Title: Chlorocebus sabaeus IGFBP3 – Insulin like growth factor binding protein 3 [A0A0D9RTA6]

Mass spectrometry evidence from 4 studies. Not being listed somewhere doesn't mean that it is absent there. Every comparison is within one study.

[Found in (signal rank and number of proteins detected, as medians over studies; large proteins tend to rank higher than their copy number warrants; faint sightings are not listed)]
COS-7 cells | rank 880 of 7900 (1 study)
Vero E6 cells (Chlorocebus sabaeus with Severe acute respiratory syndrome coronavirus 2) | rank 2600 of 4400 (3 studies, 2500 to 3100)

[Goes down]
SARS-CoV-2 infection (24 h) vs mock, in Vero E6 African green monkey kidney cells: 1.8× (n=3)